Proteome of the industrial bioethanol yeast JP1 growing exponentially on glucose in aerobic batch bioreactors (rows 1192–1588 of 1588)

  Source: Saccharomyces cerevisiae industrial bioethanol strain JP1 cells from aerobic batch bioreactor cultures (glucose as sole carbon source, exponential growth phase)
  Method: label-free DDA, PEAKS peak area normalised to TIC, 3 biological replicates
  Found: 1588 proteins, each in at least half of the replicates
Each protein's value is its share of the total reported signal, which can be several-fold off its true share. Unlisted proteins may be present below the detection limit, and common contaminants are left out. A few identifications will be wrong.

PSE1 (Importin subunit beta-3): 9.2 ppm; VID27 (Vacuolar import and degradation protein 27): 9.2 ppm; IMP3 (U3 small nucleolar ribonucleoprotein protein IMP3): 9.1 ppm; CAP1 (F-actin-capping protein subunit alpha): 9.1 ppm; MHR1 (Large ribosomal subunit protein mL67): 9.1 ppm; CRP1 (Cruciform DNA-recognizing protein 1): 9 ppm; NOT3 (General negative regulator of transcription subunit 3): 9 ppm; PMU1 (Probable phosphoglycerate mutase PMU1): 9 ppm, detected in 2 of 3; MRPL44 (Large ribosomal subunit protein mL53): 9 ppm; PPN1 (Endopolyphosphatase): 8.9 ppm, detected in 2 of 3; KRE6 (Beta-glucan synthesis-associated protein KRE6): 8.9 ppm; GET2 (Golgi to ER traffic protein 2): 8.9 ppm; POL5 (rDNA transcriptional regulator POL5): 8.9 ppm; MRPL40 (Large ribosomal subunit protein uL24m): 8.9 ppm, detected in 2 of 3.
MYO5 (Myosin-5): 8.8 ppm; PPH22 (Serine/threonine-protein phosphatase PP2A-2 catalytic subunit): 8.8 ppm, detected in 2 of 3; YMR027W (Damage-control phosphatase YMR027W): 8.8 ppm; GSH1 (Glutamate--cysteine ligase): 8.8 ppm; SEC66 (Translocation protein SEC66): 8.7 ppm; LSM1 (LSM1-LSM7 complex subunit LSM1): 8.7 ppm; MRPL15 (Large ribosomal subunit protein mL57): 8.7 ppm; CCW14 (Covalently-linked cell wall protein 14): 8.7 ppm; ERP4 (Protein ERP4): 8.7 ppm; NUP53 (Nucleoporin NUP53): 8.6 ppm; YKL033W-A (Probable pseudouridine-5'-phosphatase YKL033W-A): 8.6 ppm; TRA1 (SAGA complex/NuA4 acetyltransferase complex subunit TRA1): 8.5 ppm; YDR381C-A (Uncharacterized mitochondrial outer membrane protein YDR381C-A): 8.5 ppm; UTP14 (U3 small nucleolar RNA-associated protein 14): 8.5 ppm.
HXT1 (Low-affinity glucose transporter HXT1): 8.5 ppm; HSP150 (Cell wall mannoprotein HSP150): 8.4 ppm, detected in 2 of 3; RPC53 (DNA-directed RNA polymerase III subunit RPC4): 8.4 ppm, detected in 2 of 3; ARI1 (NADPH-dependent aldehyde reductase ARI1): 8.4 ppm; PAN5 (2-dehydropantoate 2-reductase): 8.4 ppm; ENP2 (Ribosome biogenesis protein ENP2): 8.4 ppm, detected in 2 of 3; PAL1 (Protein PAL1): 8.3 ppm; VMA10 (V-type proton ATPase subunit G): 8.3 ppm; DBP10 (ATP-dependent RNA helicase DBP10): 8.3 ppm; RPB9 (DNA-directed RNA polymerase II subunit RPB9): 8.2 ppm; PRS2 (Ribose-phosphate pyrophosphokinase 2): 8.2 ppm; DUS1 (tRNA-dihydrouridine(16/17) synthase [NAD(P)(+)]): 8.2 ppm; MRPS18 (Small ribosomal subunit protein uS11m): 8.1 ppm, detected in 2 of 3; VTC2 (Vacuolar transporter chaperone complex subunit 2): 8.1 ppm.
PDX1 (Pyruvate dehydrogenase complex protein X component, mitochondrial): 8.1 ppm, detected in 2 of 3; POB3 (FACT complex subunit POB3): 8.1 ppm; SOF1 (Protein SOF1): 8.1 ppm, detected in 2 of 3; SOL2 (6-phosphogluconolactonase-like protein 2): 8 ppm; IST2 (Increased sodium tolerance protein 2): 7.9 ppm, detected in 2 of 3; SAM3 (S-adenosylmethionine permease SAM3): 7.9 ppm; SPB1 (27S pre-rRNA (guanosine(2922)-2'-O)-methyltransferase): 7.9 ppm; MRPL11 (Large ribosomal subunit protein uL10m): 7.9 ppm; RFA2 (Replication factor A protein 2): 7.9 ppm; LTV1 (Protein LTV1): 7.9 ppm; LEO1 (RNA polymerase-associated protein LEO1): 7.8 ppm; GPT2 (Glycerol-3-phosphate O-acyltransferase 2): 7.8 ppm; SQT1 (Ribosome assembly protein SQT1): 7.8 ppm, detected in 2 of 3; CNS1 (Hsp70/Hsp90 co-chaperone CNS1): 7.8 ppm.
UTP8 (U3 small nucleolar RNA-associated protein 8): 7.7 ppm; MBA1 (Inner membrane mitoribosome receptor MBA1, mitochondrial): 7.7 ppm, detected in 2 of 3; MDY2 (Ubiquitin-like protein MDY2): 7.7 ppm; PCS60 (Oxalate--CoA ligase): 7.7 ppm; ALG9 (Alpha-1,2-mannosyltransferase ALG9): 7.7 ppm; SEY1 (Protein SEY1): 7.6 ppm; MAK16 (Protein MAK16): 7.5 ppm; SVL3 (Styryl dye vacuolar localization protein 3): 7.5 ppm; VSB1 (Vacuolar basic amino acid transporter VSB1): 7.5 ppm; VPS21 (Vacuolar protein sorting-associated protein 21): 7.4 ppm, detected in 2 of 3; TOS7 (Uncharacterized membrane protein TOS7): 7.3 ppm; MRPL9 (Large ribosomal subunit protein uL3m): 7.3 ppm, detected in 2 of 3; YMC1 (Mitochondrial glycine transporter YMC1): 7.2 ppm; PIM1 (Lon protease homolog, mitochondrial): 7.1 ppm.
CYC7 (Cytochrome c isoform 2): 7.1 ppm; VIP1 (Inositol hexakisphosphate and diphosphoinositol-pentakisphosphate kinase): 7 ppm; MPM1 (Mitochondrial peculiar membrane protein 1): 7 ppm; RRP4 (Exosome complex component RRP4): 7 ppm, detected in 2 of 3; RSN1 (Uncharacterized protein RSN1): 6.9 ppm; RRP42 (Exosome complex component RRP42): 6.9 ppm; ECM14 (Inactive metallocarboxypeptidase ECM14): 6.8 ppm, detected in 2 of 3; RRP40 (Exosome complex component RRP40): 6.8 ppm, detected in 2 of 3; SLA2 (Protein SLA2): 6.8 ppm, detected in 2 of 3; SAS10 (Something about silencing protein 10): 6.8 ppm; CCA1 (CCA tRNA nucleotidyltransferase, mitochondrial): 6.7 ppm; ARC35 (Actin-related protein 2/3 complex subunit 2): 6.7 ppm, detected in 2 of 3; ENT5 (Epsin-5): 6.7 ppm; YDL086W (Putative carboxymethylenebutenolidase): 6.7 ppm.
SRP40 (Suppressor protein SRP40): 6.7 ppm, detected in 2 of 3; EMC2 (ER membrane protein complex subunit 2): 6.7 ppm; YMR295C (Uncharacterized protein YMR295C): 6.6 ppm; PHO8 (Repressible alkaline phosphatase): 6.5 ppm; NUP145 (Nucleoporin NUP145): 6.5 ppm; SIF2 (SIR4-interacting protein SIF2): 6.4 ppm; PST1 (Cell wall mannoprotein PST1): 6.4 ppm; SNQ2 (Protein SNQ2): 6.4 ppm; MIC27 (MICOS complex subunit MIC27): 6.4 ppm, detected in 2 of 3; TRM11 (tRNA (guanine(10)-N(2))-methyltransferase): 6.4 ppm; SHE10 (Outer spore wall assembly protein SHE10): 6.4 ppm; KTI12 (Protein KTI12): 6.3 ppm, detected in 2 of 3; PUP3 (Proteasome subunit beta type-3): 6.3 ppm; YNL108C (Uncharacterized protein YNL108C): 6.3 ppm.
NUP192 (Nucleoporin NUP192): 6.2 ppm; MUP1 (High-affinity methionine permease): 6.2 ppm; CAF16 (CCR4-associated factor 16): 6.1 ppm; OST1 (Dolichyl-diphosphooligosaccharide--protein glycosyltransferase subunit 1): 6.1 ppm; ERC1 (Ethionine resistance-conferring protein 1): 6.1 ppm; POL12 (DNA polymerase alpha subunit B): 6.1 ppm; PUP1 (Proteasome subunit beta type-2): 6.1 ppm, detected in 2 of 3; ECM31 (3-methyl-2-oxobutanoate hydroxymethyltransferase): 6.1 ppm; YLR287C (Uncharacterized protein YLR287C): 6.1 ppm; FOX2 (Peroxisomal hydratase-dehydrogenase-epimerase): 6.1 ppm; MIC19 (MICOS complex subunit MIC19): 6.1 ppm, detected in 2 of 3; SLX9 (Ribosome biogenesis protein SLX9): 6 ppm, detected in 2 of 3; CGI121 (EKC/KEOPS complex subunit CGI121): 6 ppm; CDC53 (Cell division control protein 53): 6 ppm.
TPS3 (Trehalose synthase complex regulatory subunit TPS3): 6 ppm; GRE2 (NADPH-dependent methylglyoxal reductase GRE2): 6 ppm; EMI2 (Putative glucokinase-2): 6 ppm; CDC10 (Cell division control protein 10): 5.9 ppm; RAP1 (DNA-binding protein RAP1): 5.9 ppm, detected in 2 of 3; YCK1 (Casein kinase I homolog 1): 5.9 ppm; VPS60 (Vacuolar protein-sorting-associated protein 60): 5.9 ppm; HBS1 (Elongation factor 1 alpha-like protein): 5.8 ppm; RFA3 (Replication factor A protein 3): 5.8 ppm; TPM1 (Tropomyosin-1): 5.8 ppm; PNP1 (Purine nucleoside phosphorylase): 5.8 ppm; TAF10 (SAGA complex/transcription factor TFIID complex subunit TAF10): 5.7 ppm, detected in 2 of 3; TES1 (Peroxisomal acyl-coenzyme A thioester hydrolase 1): 5.7 ppm; SDO1 (Ribosome maturation protein SDO1): 5.7 ppm.
RSM7 (Small ribosomal subunit protein uS7m): 5.7 ppm; RCK2 (Serine/threonine-protein kinase RCK2): 5.7 ppm; PPX1 (Polyphosphatase): 5.7 ppm; CYB5 (Cytochrome b5): 5.7 ppm, detected in 2 of 3; NNR2 (ATP-dependent (S)-NAD(P)H-hydrate dehydratase): 5.6 ppm; RML2 (Large ribosomal subunit protein uL2m): 5.6 ppm, detected in 2 of 3; EMP70 (Transmembrane 9 superfamily member 1): 5.6 ppm; UFD2 (E4 ubiquitin-protein ligase UFD2): 5.5 ppm; STO1 (Nuclear cap-binding protein complex subunit 1): 5.5 ppm; PBY1 (Probable tubulin--tyrosine ligase PBY1): 5.5 ppm; RPO31 (DNA-directed RNA polymerase III subunit RPC1): 5.5 ppm; CSE1 (Importin alpha re-exporter): 5.5 ppm; ARP7 (Actin-related protein 7): 5.5 ppm; IMG2 (Large ribosomal subunit protein mL49): 5.4 ppm, detected in 2 of 3.
YCR087C-A (UPF0743 protein YCR087C-A): 5.4 ppm; TAF6 (SAGA complex/transcription factor TFIID complex subunit TAF6): 5.4 ppm; SAP190 (SIT4-associating protein SAP190): 5.4 ppm; NUP100 (Nucleoporin NUP100/NSP100): 5.3 ppm, detected in 2 of 3; SNL1 (HSP70 co-chaperone SNL1): 5.3 ppm; TAF9 (SAGA complex/transcription factor TFIID complex subunit TAF9): 5.3 ppm, detected in 2 of 3; AHA1 (Hsp90 co-chaperone AHA1): 5.3 ppm, detected in 2 of 3; PUF4 (Pumilio homology domain family member 4): 5.3 ppm, detected in 2 of 3; HSP31 (Glutathione-independent glyoxalase HSP31): 5.3 ppm, detected in 2 of 3; PMR1 (Calcium-transporting ATPase 1): 5.3 ppm, detected in 2 of 3; MRPS28 (Small ribosomal subunit protein uS15m): 5.2 ppm; MRP8 (Uncharacterized protein MRP8): 5.2 ppm; YKL187C (Uncharacterized protein YKL187C): 5.1 ppm; SHP1 (UBX domain-containing protein 1): 5.1 ppm.
GRX4 (Monothiol glutaredoxin-4): 5 ppm; SEH1 (Nucleoporin SEH1): 5 ppm, detected in 2 of 3; ACL4 (Assembly chaperone of RPL4): 5 ppm; KAE1 (tRNA N6-adenosine threonylcarbamoyltransferase): 4.9 ppm; CIT3 (Citrate synthase 3, mitochondrial): 4.9 ppm; COQ5 (2-methoxy-6-polyprenyl-1,4-benzoquinol methylase, mitochondrial): 4.9 ppm, detected in 2 of 3; YOR283W (Broad-specificity phosphatase YOR283W): 4.9 ppm; CHD1 (Chromo domain-containing protein 1): 4.8 ppm, detected in 2 of 3; NOP14 (Nucleolar complex protein 14): 4.8 ppm; OXA1 (Mitochondrial inner membrane protein OXA1): 4.8 ppm; YPR114W (Uncharacterized TLC domain-containing protein YPR114W): 4.8 ppm, detected in 2 of 3; LEM3 (Phospholipid-transporting ATPase accessory subunit LEM3): 4.8 ppm, detected in 2 of 3; MCM4 (DNA replication licensing factor MCM4): 4.7 ppm; PUT2 (Delta-1-pyrroline-5-carboxylate dehydrogenase, mitochondrial): 4.7 ppm.
MRPL24 (Large ribosomal subunit protein bL28m): 4.7 ppm, detected in 2 of 3; SPT4 (Transcription elongation factor SPT4): 4.7 ppm; SRP54 (Signal recognition particle subunit SRP54): 4.6 ppm, detected in 2 of 3; ESS1 (Peptidyl-prolyl cis-trans isomerase ESS1): 4.6 ppm; PFD1 (Prefoldin subunit 1): 4.6 ppm, detected in 2 of 3; MKC7 (Aspartic proteinase MKC7): 4.6 ppm, detected in 2 of 3; TMA108 (Protein TMA108): 4.6 ppm; UBC9 (SUMO-conjugating enzyme UBC9): 4.5 ppm, detected in 2 of 3; YBR287W (Uncharacterized transporter YBR287W): 4.5 ppm; RMD9 (RNA-binding protein RMD9, mitochondrial): 4.5 ppm; MRPS5 (Small ribosomal subunit protein uS5m): 4.5 ppm; YME2 (Mitochondrial escape protein 2): 4.4 ppm; VBA1 (Vacuolar basic amino acid transporter 1): 4.4 ppm; CKS1 (Cyclin-dependent kinases regulatory subunit): 4.4 ppm, detected in 2 of 3.
PTC7 (Protein phosphatase 2C homolog 7, mitochondrial): 4.4 ppm; UBP10 (Ubiquitin carboxyl-terminal hydrolase 10): 4.3 ppm, detected in 2 of 3; ERO1 (Endoplasmic oxidoreductin-1): 4.3 ppm; AYR1 (NADPH-dependent 1-acyldihydroxyacetone phosphate reductase): 4.3 ppm, detected in 2 of 3; CET1 (mRNA-capping enzyme subunit beta): 4.2 ppm; YPR063C (Uncharacterized protein YPR063C): 4.2 ppm, detected in 2 of 3; DIM1 (Dimethyladenosine transferase): 4.2 ppm; ATM1 (Iron-sulfur clusters transporter ATM1, mitochondrial): 4.2 ppm; RPN13 (26S proteasome regulatory subunit RPN13): 4.2 ppm; YJL068C (S-formylglutathione hydrolase): 4.2 ppm, detected in 2 of 3; RIM2 (Mitochondrial pyrimidine nucleotide transporter RIM2): 4.2 ppm; PAR32 (Protein PAR32): 4.2 ppm, detected in 2 of 3; BCP1 (Protein BCP1): 4.1 ppm; CTR9 (RNA polymerase-associated protein CTR9): 4.1 ppm.
RFC1 (Replication factor C subunit 1): 4.1 ppm; ARD1 (N-terminal acetyltransferase A complex catalytic subunit ARD1): 4.1 ppm, detected in 2 of 3; YOL057W (Probable dipeptidyl peptidase 3): 4.1 ppm; CSR1 (Phosphatidylinositol transfer protein CSR1): 4 ppm; CAP2 (F-actin-capping protein subunit beta): 4 ppm, detected in 2 of 3; PRE1 (Proteasome subunit beta type-4): 3.9 ppm, detected in 2 of 3; YMR310C (Putative methyltransferase YMR310C): 3.8 ppm; SMM1 (tRNA-dihydrouridine(20) synthase [NAD(P)+]): 3.8 ppm; NMD5 (Nonsense-mediated mRNA decay protein 5): 3.8 ppm, detected in 2 of 3; EFR3 (Protein EFR3): 3.8 ppm; TMA16 (Translation machinery-associated protein 16): 3.7 ppm, detected in 2 of 3; YPP1 (Cargo-transport protein YPP1): 3.7 ppm; BDF1 (Bromodomain-containing factor 1): 3.6 ppm, detected in 2 of 3; NMD2 (Nonsense-mediated mRNA decay protein 2): 3.6 ppm.
RBK1 (Ribokinase): 3.6 ppm; MCM7 (DNA replication licensing factor MCM7): 3.6 ppm; HBT1 (Protein HBT1): 3.6 ppm; HHO1 (Histone H1): 3.6 ppm, detected in 2 of 3; APE1 (Vacuolar aminopeptidase 1): 3.6 ppm; MRS6 (Rab proteins geranylgeranyltransferase component A): 3.6 ppm; NOC2 (Nucleolar complex protein 2): 3.6 ppm; SGV1 (Serine/threonine-protein kinase BUR1): 3.6 ppm, detected in 2 of 3; NUP159 (Nucleoporin NUP159): 3.5 ppm; YBT1 (ATP-dependent bile acid permease): 3.5 ppm, detected in 2 of 3; MPC2 (Mitochondrial pyruvate carrier 2): 3.4 ppm; UBR1 (E3 ubiquitin-protein ligase UBR1): 3.4 ppm; BUD22 (Bud site selection protein 22): 3.4 ppm, detected in 2 of 3; VTS1 (RNA-binding protein VTS1): 3.3 ppm, detected in 2 of 3.
PUS7 (Multisubstrate pseudouridine synthase 7): 3.3 ppm; CWH43 (Protein CWH43): 3.3 ppm; YDL124W (NADPH-dependent alpha-keto amide reductase): 3.3 ppm; RTT102 (Regulator of Ty1 transposition protein 102): 3.3 ppm, detected in 2 of 3; RPL9B (Large ribosomal subunit protein uL6B): 3.3 ppm, detected in 2 of 3; TUB3 (Tubulin alpha-3 chain): 3.3 ppm; BRE5 (UBP3-associated protein BRE5): 3.2 ppm; TDH1 (Glyceraldehyde-3-phosphate dehydrogenase 1): 3.2 ppm; SSA4 (Heat shock protein SSA4): 3.2 ppm, detected in 2 of 3; ERV25 (Endoplasmic reticulum vesicle protein 25): 3.2 ppm; RSC58 (Chromatin structure-remodeling complex protein RSC58): 3.2 ppm; MRPL36 (Large ribosomal subunit protein bL31m): 3.2 ppm, detected in 2 of 3; MNN11 (Probable alpha-1,6-mannosyltransferase MNN11): 3.2 ppm, detected in 2 of 3; PTC4 (Protein phosphatase 2C homolog 4): 3.2 ppm.
VPS27 (Vacuolar protein sorting-associated protein 27): 3.1 ppm; RPM2 (Ribonuclease P protein component, mitochondrial): 3.1 ppm; GLO2 (Hydroxyacylglutathione hydrolase, cytoplasmic isozyme): 3.1 ppm; APM1 (AP-1 complex subunit mu-1-I): 3.1 ppm; RAD27 (Flap endonuclease 1): 3.1 ppm, detected in 2 of 3; PKC1 (Protein kinase C-like 1): 3.1 ppm; IOC2 (ISWI one complex protein 2): 3 ppm; GAD1 (Glutamate decarboxylase): 3 ppm; PRO1 (Glutamate 5-kinase): 3 ppm, detected in 2 of 3; NRD1 (Protein NRD1): 3 ppm; VPS74 (Vacuolar protein sorting-associated protein 74): 3 ppm, detected in 2 of 3; NUP170 (Nucleoporin NUP170): 3 ppm; SET2 (Histone-lysine N-methyltransferase, H3 lysine-36 specific): 3 ppm; VOA1 (V0 assembly protein 1): 3 ppm.
RET2 (Coatomer subunit delta): 2.9 ppm; MET12 (Methylenetetrahydrofolate reductase 1): 2.9 ppm; SPE2 (S-adenosylmethionine decarboxylase proenzyme): 2.9 ppm, detected in 2 of 3; NUP85 (Nucleoporin NUP85): 2.8 ppm; MIC26 (MICOS subunit MIC26): 2.8 ppm; DRE2 (Fe-S cluster assembly protein DRE2): 2.8 ppm, detected in 2 of 3; MUD2 (Splicing factor MUD2): 2.8 ppm; EFG1 (rRNA-processing protein EFG1): 2.8 ppm, detected in 2 of 3; MRD1 (Multiple RNA-binding domain-containing protein 1): 2.8 ppm, detected in 2 of 3; SIS2 (Phosphopantothenoylcysteine decarboxylase subunit SIS2): 2.8 ppm, detected in 2 of 3; TIM54 (Mitochondrial import inner membrane translocase subunit TIM54): 2.8 ppm, detected in 2 of 3; MRPS17 (Small ribosomal subunit protein uS17m): 2.8 ppm; LAP2 (Leucine aminopeptidase 2): 2.8 ppm, detected in 2 of 3; TPO3 (Polyamine transporter 3): 2.7 ppm, detected in 2 of 3.
DCP2 (m7GpppN-mRNA hydrolase): 2.7 ppm; RPB3 (DNA-directed RNA polymerase II subunit RPB3): 2.6 ppm; SRP102 (Signal recognition particle receptor subunit beta): 2.6 ppm; GCD6 (Translation initiation factor eIF2B subunit epsilon): 2.6 ppm, detected in 2 of 3; MLC2 (Myosin light chain 2): 2.6 ppm, detected in 2 of 3; GIM4 (Prefoldin subunit 2): 2.6 ppm; CHS3 (Chitin synthase 3): 2.6 ppm; DET1 (Broad-range acid phosphatase DET1): 2.6 ppm; STE20 (Serine/threonine-protein kinase STE20): 2.6 ppm; CEG1 (mRNA-capping enzyme subunit alpha): 2.6 ppm, detected in 2 of 3; POX1 (Acyl-coenzyme A oxidase): 2.5 ppm; TOS1 (Probable circularly permuted 1,3-beta-glucanase TOS1): 2.5 ppm; SUM1 (Suppressor of mar1-1 protein): 2.5 ppm; YMR074C (Uncharacterized protein YMR074C): 2.5 ppm.
POM34 (Nucleoporin POM34): 2.5 ppm; URA8 (CTP synthase 2): 2.5 ppm, detected in 2 of 3; TCD2 (tRNA threonylcarbamoyladenosine dehydratase 2): 2.5 ppm; LSB1 (LAS seventeen-binding protein 1): 2.5 ppm, detected in 2 of 3; MEP2 (Ammonium transporter MEP2): 2.4 ppm; FLC2 (Flavin carrier protein 2): 2.4 ppm; YCR090C (UPF0587 protein YCR090C): 2.4 ppm; TOP2 (DNA topoisomerase 2): 2.4 ppm; ELP2 (Elongator complex protein 2): 2.4 ppm; STR3 (Cystathionine beta-lyase): 2.4 ppm, detected in 2 of 3; AIM46 (Altered inheritance of mitochondria protein 46, mitochondrial): 2.3 ppm; RQC2 (Ribosome quality control complex subunit 2): 2.3 ppm; RTC3 (Restriction of telomere capping protein 3): 2.3 ppm; GIP3 (GLC7-interacting protein 3): 2.3 ppm.
CYC3 (Holocytochrome-c synthase): 2.2 ppm, detected in 2 of 3; ENT2 (Epsin-2): 2.2 ppm; GRH1 (GRASP65 homolog protein 1): 2.2 ppm; MET7 (Folylpolyglutamate synthase): 2.2 ppm; THO1 (Protein THO1): 2.1 ppm, detected in 2 of 3; NPY1 (NAD-capped RNA hydrolase NPY1): 2.1 ppm; TSC13 (Very-long-chain enoyl-CoA reductase): 2.1 ppm; YGR130C (Uncharacterized protein YGR130C): 2.1 ppm; EAP1 (Protein EAP1): 2.1 ppm, detected in 2 of 3; TRL1 (tRNA ligase): 2 ppm; GOS1 (Golgi SNAP receptor complex member 1): 2 ppm, detected in 2 of 3; CWH41 (Mannosyl-oligosaccharide glucosidase): 2 ppm, detected in 2 of 3; MCD4 (GPI ethanolamine phosphate transferase 1): 2 ppm, detected in 2 of 3; MCM2 (DNA replication licensing factor MCM2): 2 ppm.
YTA12 (Mitochondrial inner membrane m-AAA protease component YTA12): 2 ppm, detected in 2 of 3; SCS7 (Ceramide very long chain fatty acid hydroxylase SCS7): 2 ppm; INP53 (Polyphosphatidylinositol phosphatase INP53): 1.9 ppm, detected in 2 of 3; EXO84 (Exocyst complex component EXO84): 1.9 ppm; HFD1 (Fatty aldehyde dehydrogenase HFD1): 1.9 ppm, detected in 2 of 3; LOA1 (Lysophosphatidic acid:oleoyl-CoA acyltransferase 1): 1.8 ppm; RIX7 (Ribosome biogenesis ATPase RIX7): 1.8 ppm; TYR1 (Prephenate dehydrogenase [NADP(+)]): 1.8 ppm, detected in 2 of 3; AIR1 (Protein AIR1): 1.8 ppm, detected in 2 of 3; YIL108W (Putative zinc metalloproteinase YIL108W): 1.8 ppm, detected in 2 of 3; YMR178W (Uncharacterized protein YMR178W): 1.8 ppm, detected in 2 of 3; MPP10 (U3 small nucleolar RNA-associated protein MPP10): 1.8 ppm, detected in 2 of 3; SDC1 (COMPASS component SDC1): 1.8 ppm, detected in 2 of 3; GTT1 (Glutathione S-transferase 1): 1.8 ppm.
RPC34 (DNA-directed RNA polymerase III subunit RPC6): 1.8 ppm; HMG1 (3-hydroxy-3-methylglutaryl-coenzyme A reductase 1): 1.8 ppm; NCR1 (NPC intracellular sterol transporter 1-related protein 1): 1.7 ppm, detected in 2 of 3; MCM6 (DNA replication licensing factor MCM6): 1.7 ppm, detected in 2 of 3; RFC2 (Replication factor C subunit 2): 1.7 ppm; RIO2 (Serine/threonine-protein kinase RIO2): 1.7 ppm; SKI3 (Superkiller protein 3): 1.7 ppm, detected in 2 of 3; PYK2 (Pyruvate kinase 2): 1.7 ppm, detected in 2 of 3; SHE3 (SWI5-dependent HO expression protein 3): 1.6 ppm, detected in 2 of 3; TIF11 (Eukaryotic translation initiation factor 1A): 1.6 ppm; REX4 (RNA exonuclease 4): 1.6 ppm, detected in 2 of 3; MRM1 (rRNA methyltransferase 1, mitochondrial): 1.6 ppm, detected in 2 of 3; OSH2 (Oxysterol-binding protein homolog 2): 1.6 ppm; YML082W (Putative cystathionine gamma-synthase YML082W): 1.6 ppm.
RPP1 (Ribonuclease P/MRP protein subunit RPP1): 1.6 ppm, detected in 2 of 3; BRO1 (Vacuolar-sorting protein BRO1): 1.5 ppm, detected in 2 of 3; OSH6 (Oxysterol-binding protein homolog 6): 1.5 ppm, detected in 2 of 3; GLE2 (mRNA export factor GLE2): 1.5 ppm; MEX67 (mRNA export factor MEX67): 1.5 ppm, detected in 2 of 3; NPR1 (Nitrogen permease reactivator protein): 1.5 ppm, detected in 2 of 3; UTP7 (U3 small nucleolar RNA-associated protein 7): 1.5 ppm, detected in 2 of 3; OSH7 (Oxysterol-binding protein homolog 7): 1.5 ppm, detected in 2 of 3; MRP7 (Large ribosomal subunit protein bL27m): 1.4 ppm; VTC5 (Vacuole transporter chaperone complex subunit 5): 1.4 ppm, detected in 2 of 3; ISW1 (ISWI chromatin-remodeling complex ATPase ISW1): 1.4 ppm, detected in 2 of 3; ATG27 (Autophagy-related protein 27): 1.4 ppm, detected in 2 of 3; SCT1 (Glycerol-3-phosphate O-acyltransferase 1): 1.4 ppm, detected in 2 of 3; YLR419W (Putative ATP-dependent RNA helicase YLR419W): 1.4 ppm, detected in 2 of 3.
TAN1 (tRNA acetyltransferase TAN1): 1.3 ppm, detected in 2 of 3; AFG2 (ATPase family gene 2 protein): 1.3 ppm, detected in 2 of 3; UME1 (Transcriptional regulatory protein UME1): 1.3 ppm; DIP2 (U3 small nucleolar RNA-associated protein 12): 1.3 ppm; CYM1 (Presequence protease, mitochondrial): 1.3 ppm, detected in 2 of 3; MCY1 (Putative mitochondrial cysteine synthase): 1.2 ppm; DCS2 (Inactive diphosphatase DCS2): 1.2 ppm, detected in 2 of 3; PEX5 (Peroxisomal targeting signal receptor): 1.2 ppm, detected in 2 of 3; SRP101 (Signal recognition particle receptor subunit alpha homolog): 1.2 ppm; COA6 (Cytochrome c oxidase assembly factor 6): 1.2 ppm; SUL1 (Sulfate permease 1): 1.2 ppm, detected in 2 of 3; PET191 (Mitochondrial protein PET191): 1.1 ppm; CDC14 (Tyrosine-protein phosphatase CDC14): 1.1 ppm, detected in 2 of 3; GPI16 (GPI transamidase component GPI16): 1.1 ppm, detected in 2 of 3.
CBF1 (Centromere-binding protein 1): 1 ppm, detected in 2 of 3; PFF1 (Vacuolar membrane protease): 1 ppm, detected in 2 of 3; GSY2 (Glycogen [starch] synthase isoform 2): 0.99 ppm, detected in 2 of 3; MSS51 (Protein MSS51, mitochondrial): 0.96 ppm, detected in 2 of 3; PTH2 (Peptidyl-tRNA hydrolase 2): 0.95 ppm, detected in 2 of 3; POL1 (DNA polymerase alpha catalytic subunit A): 0.95 ppm, detected in 2 of 3; TFG1 (Transcription initiation factor IIF subunit alpha): 0.86 ppm, detected in 2 of 3; MSD1 (Aspartate--tRNA ligase, mitochondrial): 0.83 ppm, detected in 2 of 3; MYO4 (Myosin-4): 0.83 ppm, detected in 2 of 3; EMP47 (Protein EMP47): 0.83 ppm, detected in 2 of 3; PSG1 (PMA1 stabilization in the Golgi protein 1): 0.83 ppm, detected in 2 of 3; LTP1 (Low molecular weight phosphotyrosine protein phosphatase): 0.81 ppm, detected in 2 of 3; PTA1 (Pre-tRNA-processing protein PTA1): 0.8 ppm, detected in 2 of 3; MCM3 (DNA replication licensing factor MCM3): 0.75 ppm, detected in 2 of 3.
AAP1 (Alanine/arginine aminopeptidase): 0.71 ppm, detected in 2 of 3; DMA2 (E3 ubiquitin-protein ligase DMA2): 0.69 ppm, detected in 2 of 3; OPI3 (Phosphatidyl-N-methylethanolamine N-methyltransferase): 0.69 ppm, detected in 2 of 3; VHS2 (Protein VHS2): 0.69 ppm, detected in 2 of 3; MSN5 (Protein MSN5): 0.66 ppm, detected in 2 of 3; YHR112C (Uncharacterized trans-sulfuration enzyme YHR112C): 0.61 ppm, detected in 2 of 3; YIF1 (Protein transport protein YIF1): 0.51 ppm, detected in 2 of 3; YGR283C (Putative methyltransferase YGR283C): 0.49 ppm, detected in 2 of 3; YGR266W (Uncharacterized protein YGR266W): 0.44 ppm, detected in 2 of 3; NUP84 (Nucleoporin NUP84): 0.44 ppm, detected in 2 of 3; AOS1 (DNA damage tolerance protein RHC31): 0.44 ppm, detected in 2 of 3; DOT6 (Transcriptional regulatory protein DOT6): 0.42 ppm, detected in 2 of 3; ECM16 (Probable ATP-dependent RNA helicase DHR1): 0.39 ppm, detected in 2 of 3; UBP2 (Ubiquitin carboxyl-terminal hydrolase 2): 0.37 ppm, detected in 2 of 3.
RKM4 (Ribosomal lysine N-methyltransferase 4): 0.35 ppm, detected in 2 of 3; HSL7 (Protein arginine N-methyltransferase HSL7): 0.31 ppm, detected in 2 of 3; CCC1 (Protein CCC1): 0.3 ppm, detected in 2 of 3; HRT1 (RING-box protein HRT1): 0.26 ppm, detected in 2 of 3; KEL1 (Kelch repeat-containing protein 1): 0.13 ppm, detected in 2 of 3.